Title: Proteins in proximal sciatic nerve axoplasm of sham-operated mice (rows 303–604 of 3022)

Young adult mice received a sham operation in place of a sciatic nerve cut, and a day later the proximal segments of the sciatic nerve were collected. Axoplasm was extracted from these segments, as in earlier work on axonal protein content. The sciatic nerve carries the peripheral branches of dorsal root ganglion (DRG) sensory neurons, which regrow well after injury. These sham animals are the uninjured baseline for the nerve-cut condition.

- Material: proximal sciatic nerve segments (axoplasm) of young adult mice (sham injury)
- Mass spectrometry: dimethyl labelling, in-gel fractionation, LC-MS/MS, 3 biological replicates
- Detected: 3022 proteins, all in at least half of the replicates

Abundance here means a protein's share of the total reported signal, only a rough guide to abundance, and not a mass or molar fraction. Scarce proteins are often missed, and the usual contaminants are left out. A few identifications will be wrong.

rank	gene	protein	abundance (%)	found_in
303	Dync1li1	Cytoplasmic dynein 1 light intermediate chain 1	0.049	3/3
304	ENSMUSP00000039633		0.048	3/3
305	Cotl1	Coactosin-like protein	0.048	3/3
306	Dynll2	Dynein light chain 2, cytoplasmic	0.048	3/3
307	Coro1a	Coronin-1A	0.048	3/3
308	ENSMUSP00000122404		0.048	3/3
309	Fabp5	Fatty acid-binding protein 5	0.048	3/3
310	Ddah1	N(G),N(G)-dimethylarginine dimethylaminohydrolase 1	0.047	3/3
311	Tjp1	Tight junction protein 1	0.047	3/3
312	Iqgap1	Ras GTPase-activating-like protein IQGAP1	0.047	3/3
313	Psme1	Proteasome activator complex subunit 1	0.047	3/3
314	Nudc	Nuclear migration protein nudC	0.047	3/3
315	Plcb3	1-phosphatidylinositol 4,5-bisphosphate phosphodiesterase beta-3	0.046	3/3
316	Anxa7	Annexin A7	0.046	3/3
317	Psmb2	Proteasome subunit beta type-2	0.046	3/3
318	Mif	Macrophage migration inhibitory factor	0.046	3/3
319	Cadm3	Cell adhesion molecule 3	0.046	3/3
320	Prep	Prolyl endopeptidase	0.046	3/3
321	S100a6	Protein S100-A6	0.046	3/3
322	Serpina1d	Alpha-1-antitrypsin 1-4	0.046	3/3
323	Ddb1	DNA damage-binding protein 1	0.045	3/3
324	Pcbp1	Poly(rC)-binding protein 1	0.045	3/3
325	Cttn	Src substrate cortactin	0.045	3/3
326	ENSMUSP00000044004		0.045	3/3
327	Gpd1	Glycerol-3-phosphate dehydrogenase [NAD(+)], cytoplasmic	0.045	3/3
328	Dync1i2	Cytoplasmic dynein 1 intermediate chain 2	0.045	3/3
329	Nxn	Nucleoredoxin	0.045	3/3
330	Itih2	Inter-alpha-trypsin inhibitor heavy chain H2	0.045	3/3
331	ENSMUSP00000128997		0.045	3/3
332	Entpd2	Ectonucleoside triphosphate diphosphohydrolase 2	0.045	3/3
333	Fermt2	Fermitin family homolog 2	0.044	3/3
334	Nap1l4	Nucleosome assembly protein 1-like 4	0.044	3/3
335	Myom1	Myomesin-1	0.044	2/3
336	Niban2	Protein Niban 2	0.044	3/3
337	Ank3	Ankyrin-3	0.044	3/3
338	Dnm1l	Dynamin-1-like protein	0.044	3/3
339	Pcmt1	Protein-L-isoaspartate(D-aspartate) O-methyltransferase	0.044	3/3
340	Nes	Nestin	0.044	3/3
341	Eif4a2	Eukaryotic initiation factor 4A-II	0.044	3/3
342	Anp32a	Acidic leucine-rich nuclear phosphoprotein 32 family member A	0.043	3/3
343	Pafah1b2	Platelet-activating factor acetylhydrolase IB subunit alpha2	0.043	3/3
344	Lxn	Latexin	0.043	3/3
345	Hk1	Hexokinase-1	0.043	3/3
346	Capns1	Calpain small subunit 1	0.043	3/3
347	Psmb6	Proteasome subunit beta type-6	0.043	3/3
348	Map6	Microtubule-associated protein 6	0.043	3/3
349	Eea1	Early endosome antigen 1	0.043	3/3
350	Plaa	Phospholipase A-2-activating protein	0.042	3/3
351	Psmd2	26S proteasome non-ATPase regulatory subunit 2	0.042	3/3
352	Psma5	Proteasome subunit alpha type-5	0.042	3/3
353	Hmgcs1	Hydroxymethylglutaryl-CoA synthase, cytoplasmic	0.042	3/3
354	Kars1	Lysine--tRNA ligase	0.041	3/3
355	Selenbp1	Methanethiol oxidase	0.041	3/3
356	Ipo5	Importin-5	0.041	3/3
357	Usp14	Ubiquitin carboxyl-terminal hydrolase 14	0.041	3/3
358	Psma2	Proteasome subunit alpha type-2	0.041	3/3
359	Gmfb	Glia maturation factor beta	0.041	3/3
360	Dstn	Destrin	0.041	3/3
361	Aak1	AP2-associated protein kinase 1	0.04	3/3
362	Rab11b/Rab11a	Ras-related protein Rab-11B	0.04	3/3
363	Pfkm	ATP-dependent 6-phosphofructokinase, muscle type	0.04	3/3
364	Mapre1	Microtubule-associated protein RP/EB family member 1	0.04	3/3
365	Trim2	Tripartite motif-containing protein 2	0.039	3/3
366	Ptges3	Prostaglandin E synthase 3	0.039	3/3
367	Eml2	Echinoderm microtubule-associated protein-like 2	0.039	3/3
368	Mdh2	Malate dehydrogenase, mitochondrial	0.039	3/3
369	Stat3	Signal transducer and activator of transcription 3	0.039	3/3
370	Anxa11	Annexin A11	0.039	3/3
371	Ube2m	NEDD8-conjugating enzyme Ubc12	0.039	3/3
372	Qdpr	Dihydropteridine reductase	0.039	3/3
373	Tubb4a	Tubulin beta-4A chain	0.039	3/3
374	Ltf	Lactotransferrin	0.039	3/3
375	Gstm5	Glutathione S-transferase Mu 5	0.039	3/3
376	Hnrnpu	Heterogeneous nuclear ribonucleoprotein U	0.038	3/3
377	Pitpna	Phosphatidylinositol transfer protein alpha isoform	0.038	3/3
378	Cacybp	Calcyclin-binding protein	0.038	3/3
379	Fgb	Fibrinogen beta chain	0.038	3/3
380	Col1a1	Collagen alpha-1(I) chain	0.038	3/3
381	Pygm	Glycogen phosphorylase, muscle form	0.037	3/3
382	Xpo1	Exportin-1	0.037	3/3
383	Pzp	Pregnancy zone protein	0.037	3/3
384	Hspa5	Endoplasmic reticulum chaperone BiP	0.037	3/3
385	ENSMUSP00000104321		0.037	3/3
386	Psma1	Proteasome subunit alpha type-1	0.037	3/3
387	Cs	Citrate synthase, mitochondrial	0.037	3/3
388	Vps25	Vacuolar protein-sorting-associated protein 25	0.037	3/3
389	Eif5a	Eukaryotic translation initiation factor 5A-1	0.037	3/3
390	Psmb5	Proteasome subunit beta type-5	0.037	3/3
391	Txnrd1	Thioredoxin reductase 1, cytoplasmic	0.037	3/3
392	Rpl12	Large ribosomal subunit protein uL11	0.036	3/3
393	Coro1b	Coronin-1B	0.036	3/3
394	Cse1l	Exportin-2	0.036	3/3
395	Nedd4	E3 ubiquitin-protein ligase NEDD4	0.036	3/3
396	Lasp1	LIM and SH3 domain protein 1	0.036	3/3
397	Oxr1	Oxidation resistance protein 1	0.036	3/3
398	Ap2b1	AP-2 complex subunit beta	0.036	3/3
399	Ola1	Obg-like ATPase 1	0.036	3/3
400	Psma3	Proteasome subunit alpha type-3	0.036	3/3
401	Dync1li2	Cytoplasmic dynein 1 light intermediate chain 2	0.036	3/3
402	Ddx39b	Spliceosome RNA helicase Ddx39b	0.036	3/3
403	Snx6	Sorting nexin-6	0.035	3/3
404	ENSMUSP00000030491		0.035	3/3
405	Srsf1	Serine/arginine-rich splicing factor 1	0.035	3/3
406	Rps19	Small ribosomal subunit protein eS19	0.035	3/3
407	Larp1	La-related protein 1	0.035	3/3
408	Ap1b1	AP-1 complex subunit beta-1	0.035	3/3
409	Psmd5	26S proteasome non-ATPase regulatory subunit 5	0.035	3/3
410	Col18a1	Collagen alpha-1(XVIII) chain	0.034	3/3
411	Arpc3	Actin-related protein 2/3 complex subunit 3	0.034	3/3
412	Ube2o	(E3-independent) E2 ubiquitin-conjugating enzyme UBE2O	0.034	3/3
413	ENSMUSP00000105709		0.034	3/3
414	Hdgf	Hepatoma-derived growth factor	0.034	3/3
415	Strap	Serine-threonine kinase receptor-associated protein	0.034	3/3
416	Hnrnpc	Heterogeneous nuclear ribonucleoproteins C1/C2	0.034	3/3
417	Cops2	COP9 signalosome complex subunit 2	0.034	3/3
418	Vps29	Vacuolar protein sorting-associated protein 29	0.034	3/3
419	Cntf	Ciliary neurotrophic factor	0.034	3/3
420	Clic1	Chloride intracellular channel protein 1	0.034	3/3
421	Pdia3	Protein disulfide-isomerase A3	0.034	3/3
422	Nherf1	Na(+)/H(+) exchange regulatory cofactor NHE-RF1	0.034	3/3
423	Septin8	Septin-8	0.034	3/3
424	Serpina1b	Alpha-1-antitrypsin 1-2	0.033	3/3
425	Psma4	Proteasome subunit alpha type-4	0.033	3/3
426	Drp2	Dystrophin-related protein 2	0.033	3/3
427	ENSMUSP00000132112		0.032	3/3
428	ENSMUSP00000048111		0.032	3/3
429	Pvalb	Parvalbumin alpha	0.032	3/3
430	Eif4h	Eukaryotic translation initiation factor 4H	0.032	3/3
431	Actr2	Actin-related protein 2	0.032	3/3
432	Atp6v1c1	V-type proton ATPase subunit C 1	0.032	3/3
433	Ube2l3	Ubiquitin-conjugating enzyme E2 L3	0.032	3/3
434	Gstm1	Glutathione S-transferase Mu 1	0.032	3/3
435	Tf	Serotransferrin	0.032	3/3
436	Limch1	LIM and calponin homology domains-containing protein 1	0.032	3/3
437	Plxdc2	Plexin domain-containing protein 2	0.031	3/3
438	Capza2	F-actin-capping protein subunit alpha-2	0.031	3/3
439	Asrgl1	Isoaspartyl peptidase/L-asparaginase	0.031	3/3
440	Ina	Alpha-internexin	0.031	3/3
441	Ngp	Neutrophilic granule protein	0.031	3/3
442	Aebp1	Adipocyte enhancer-binding protein 1	0.031	3/3
443	Hnrnpl	Heterogeneous nuclear ribonucleoprotein L	0.031	3/3
444	Sugt1	Protein SGT1 homolog	0.031	3/3
445	Atp6v1e1	V-type proton ATPase subunit E 1	0.031	3/3
446	Fgg	Fibrinogen gamma chain	0.031	3/3
447	Ppp1r7	Protein phosphatase 1 regulatory subunit 7	0.03	3/3
448	Ttr	Transthyretin	0.03	3/3
449	Aldh1l1	Cytosolic 10-formyltetrahydrofolate dehydrogenase	0.03	3/3
450	Tgfbi	Transforming growth factor-beta-induced protein ig-h3	0.03	3/3
451	Ppa1	Inorganic pyrophosphatase	0.03	3/3
452	ENSMUSP00000068174		0.03	3/3
453	Amph	Amphiphysin	0.03	3/3
454	Blvrb	Flavin reductase (NADPH)	0.03	3/3
455	Cbr1	Carbonyl reductase [NADPH] 1	0.03	3/3
456	Nt5c	5'(3')-deoxyribonucleotidase, cytosolic type	0.03	3/3
457	Coro1c	Coronin-1C	0.03	3/3
458	Fgf1	Fibroblast growth factor 1	0.03	3/3
459	Psmd13	26S proteasome non-ATPase regulatory subunit 13	0.03	3/3
460	Elob	Elongin-B	0.03	3/3
461	Lama5	Laminin subunit alpha-5	0.03	3/3
462	Creb1	Cyclic AMP-responsive element-binding protein 1	0.03	3/3
463	Psmb1	Proteasome subunit beta type-1	0.03	3/3
464	Nap1l1	Nucleosome assembly protein 1-like 1	0.03	3/3
465	Ostf1	Osteoclast-stimulating factor 1	0.03	3/3
466	Sord	Sorbitol dehydrogenase	0.029	3/3
467	P4hb	Protein disulfide-isomerase	0.029	3/3
468	C4bpa	C4b-binding protein	0.029	3/3
469	Pfkp	ATP-dependent 6-phosphofructokinase, platelet type	0.029	3/3
470	Napg	Gamma-soluble NSF attachment protein	0.029	3/3
471	Asl	Argininosuccinate lyase	0.029	3/3
472	Hnrnpa1	Heterogeneous nuclear ribonucleoprotein A1	0.029	3/3
473	Ptpa	Serine/threonine-protein phosphatase 2A activator	0.029	3/3
474	Tpp2	Tripeptidyl-peptidase 2	0.029	3/3
475	Arl3	ADP-ribosylation factor-like protein 3	0.029	3/3
476	Nme1	Nucleoside diphosphate kinase A	0.029	3/3
477	Eml1	Echinoderm microtubule-associated protein-like 1	0.029	3/3
478	Psmb3	Proteasome subunit beta type-3	0.029	3/3
479	Dbnl	Drebrin-like protein	0.029	3/3
480	Gstm2	Glutathione S-transferase Mu 2	0.028	3/3
481	Stmn1	Stathmin	0.028	3/3
482	ENSMUSP00000025476		0.028	3/3
483	Dmd	Dystrophin	0.028	3/3
484	Aco1	Cytoplasmic aconitate hydratase	0.028	3/3
485	Isyna1	Inositol-3-phosphate synthase 1	0.028	3/3
486	Anpep	Aminopeptidase N	0.028	3/3
487	Dnm3	Dynamin-3	0.028	3/3
488	Serpinb1a	Leukocyte elastase inhibitor A	0.028	3/3
489	Anp32e	Acidic leucine-rich nuclear phosphoprotein 32 family member E	0.028	3/3
490	Pura	Transcriptional activator protein Pur-alpha	0.028	3/3
491	Huwe1	E3 ubiquitin-protein ligase HUWE1	0.028	3/3
492	Arpc5	Actin-related protein 2/3 complex subunit 5	0.028	3/3
493	Col28a1	Collagen alpha-1(XXVIII) chain	0.028	3/3
494	ENSMUSP00000140858		0.028	3/3
495	Myh9	Myosin-9	0.028	3/3
496	Apoa1	Apolipoprotein A-I	0.027	3/3
497	Apex1	DNA repair nuclease/redox regulator APEX1	0.027	3/3
498	Gsta4	Glutathione S-transferase A4	0.027	3/3
499	Kif21a	Kinesin-like protein KIF21A	0.027	3/3
500	Etf1	Eukaryotic peptide chain release factor subunit 1	0.027	3/3
501	Srsf7	Serine/arginine-rich splicing factor 7	0.027	3/3
502	Nampt	Nicotinamide phosphoribosyltransferase	0.027	3/3
503	Eno3	Beta-enolase	0.027	3/3
504	Pdpk1	3-phosphoinositide-dependent protein kinase 1	0.027	3/3
505	Ranbp1	Ran-specific GTPase-activating protein	0.027	3/3
506	Dnpep	Aspartyl aminopeptidase	0.027	3/3
507	Cav1	Caveolin-1	0.027	3/3
508	ENSMUSP00000113117		0.027	3/3
509	Calr	Calreticulin	0.027	3/3
510	Rab14	Ras-related protein Rab-14	0.027	3/3
511	Bgn	Biglycan	0.027	3/3
512	S100b	Protein S100-B	0.027	3/3
513	Ap2a2	AP-2 complex subunit alpha-2	0.027	3/3
514	Mat2a	S-adenosylmethionine synthase isoform type-2	0.027	3/3
515	Actn1	Alpha-actinin-1	0.026	3/3
516	ENSMUSP00000092002		0.026	3/3
517	Mcam	Cell surface glycoprotein MUC18	0.026	3/3
518	Psmc2	26S proteasome regulatory subunit 7	0.026	3/3
519	Actr1a	Alpha-centractin	0.026	3/3
520	Marcks	Myristoylated alanine-rich C-kinase substrate	0.026	3/3
521	ENSMUSP00000019939		0.026	3/3
522	Tardbp	TAR DNA-binding protein 43	0.026	3/3
523	Psme2	Proteasome activator complex subunit 2	0.026	3/3
524	Sfpq	Splicing factor, proline- and glutamine-rich	0.026	3/3
525	Pcyt2	Ethanolamine-phosphate cytidylyltransferase	0.026	3/3
526	Bpnt1	3'(2'),5'-bisphosphate nucleotidase 1	0.026	3/3
527	Apeh	Acylamino-acid-releasing enzyme	0.025	3/3
528	Necap1	Adaptin ear-binding coat-associated protein 1	0.025	3/3
529	ENSMUSP00000092210		0.025	3/3
530	ENSMUSP00000133855		0.025	3/3
531	Cnn3	Calponin-3	0.025	3/3
532	Gpd1l	Glycerol-3-phosphate dehydrogenase 1-like protein	0.025	3/3
533	Phf24	PHD finger protein 24	0.025	3/3
534	Rpl5	Large ribosomal subunit protein uL18	0.025	3/3
535	Sirt2	NAD-dependent protein deacetylase sirtuin-2	0.025	3/3
536	Eif3j1/Eif3j2	Eukaryotic translation initiation factor 3 subunit J-A	0.025	3/3
537	Nono	Non-POU domain-containing octamer-binding protein	0.025	3/3
538	ENSMUSP00000106489		0.025	3/3
539	Fkbp1a	Peptidyl-prolyl cis-trans isomerase FKBP1A	0.025	3/3
540	Lap3	Cytosol aminopeptidase	0.025	3/3
541	Rpl26	Large ribosomal subunit protein uL24	0.025	3/3
542	Sgce	Epsilon-sarcoglycan	0.025	3/3
543	Bsg	Basigin	0.024	3/3
544	Ehd3	EH domain-containing protein 3	0.024	3/3
545	Psmd1	26S proteasome non-ATPase regulatory subunit 1	0.024	3/3
546	Irf3	Interferon regulatory factor 3	0.024	3/3
547	Myh14	Myosin-14	0.024	3/3
548	Psmb7	Proteasome subunit beta type-7	0.024	3/3
549	Ahsg	Alpha-2-HS-glycoprotein	0.024	3/3
550	Eif4a1	Eukaryotic initiation factor 4A-I	0.024	3/3
551	Pfn2	Profilin-2	0.024	3/3
552	Hdhd2	Haloacid dehalogenase-like hydrolase domain-containing protein 2	0.024	3/3
553	Eef1b	Elongation factor 1-beta	0.024	3/3
554	Plg	Plasminogen	0.024	3/3
555	Dpp3	Dipeptidyl peptidase 3	0.024	3/3
556	ENSMUSP00000005057		0.024	3/3
557	Pkm	Pyruvate kinase PKM	0.024	3/3
558	Plin3	Perilipin-3	0.023	3/3
559	Tbcd	Tubulin-specific chaperone D	0.023	3/3
560	ENSMUSP00000139825		0.023	3/3
561	Rps3	Small ribosomal subunit protein uS3	0.023	3/3
562	ENSMUSP00000026551		0.023	3/3
563	ENSMUSP00000034946		0.023	3/3
564	Bzw1	eIF5-mimic protein 2	0.023	3/3
565	Eif5	Eukaryotic translation initiation factor 5	0.023	3/3
566	Eif3b	Eukaryotic translation initiation factor 3 subunit B	0.023	3/3
567	Serpinh1	Serpin H1	0.023	3/3
568	Pgls	6-phosphogluconolactonase	0.023	3/3
569	Cab39l	Calcium-binding protein 39-like	0.023	3/3
570	ENSMUSP00000067867		0.023	3/3
571	Atxn10	Ataxin-10	0.023	3/3
572	Zyx	Zyxin	0.023	3/3
573	ENSMUSP00000021458		0.023	3/3
574	Trim28	Transcription intermediary factor 1-beta	0.023	3/3
575	Eif4g1	Eukaryotic translation initiation factor 4 gamma 1	0.023	3/3
576	Rplp2	Large ribosomal subunit protein P2	0.023	3/3
577	Hnrnpul2	Heterogeneous nuclear ribonucleoprotein U-like protein 2	0.022	3/3
578	Fsd1	Fibronectin type III and SPRY domain-containing protein 1	0.022	3/3
579	Blmh	Bleomycin hydrolase	0.022	3/3
580	Aldh9a1	4-trimethylaminobutyraldehyde dehydrogenase	0.022	3/3
581	ENSMUSP00000138250		0.022	3/3
582	Rps3a	Small ribosomal subunit protein eS1	0.022	3/3
583	Col1a2	Collagen alpha-2(I) chain	0.022	3/3
584	Inpp1	Inositol polyphosphate 1-phosphatase	0.022	3/3
585	Hnrnpab	Heterogeneous nuclear ribonucleoprotein A/B	0.022	3/3
586	Sec31a	Protein transport protein Sec31A	0.022	3/3
587	ENSMUSP00000124149		0.022	3/3
588	Appl1	DCC-interacting protein 13-alpha	0.022	3/3
589	Copb1	Coatomer subunit beta	0.022	3/3
590	G6pdx	Glucose-6-phosphate 1-dehydrogenase X	0.022	3/3
591	Psmd7	26S proteasome non-ATPase regulatory subunit 7	0.022	3/3
592	Vps26b	Vacuolar protein sorting-associated protein 26B	0.022	3/3
593	Ppib	Peptidyl-prolyl cis-trans isomerase B	0.021	3/3
594	Ephx2	Bifunctional epoxide hydrolase 2	0.021	3/3
595	Canx	Calnexin	0.021	3/3
596	Dpep1	Dipeptidase 1	0.021	3/3
597	Itga6	Integrin alpha-6	0.021	3/3
598	Psmc1	26S proteasome regulatory subunit 4	0.021	3/3
599	Prepl	Prolyl endopeptidase-like	0.021	3/3
600	Echs1	Enoyl-CoA hydratase, mitochondrial	0.021	3/3
601	Psmb4	Proteasome subunit beta type-4	0.021	3/3
602	Hmgb2	High mobility group protein B2	0.021	3/3
603	Syn1	Synapsin-1	0.021	3/3
604	Mvk	Mevalonate kinase	0.021	3/3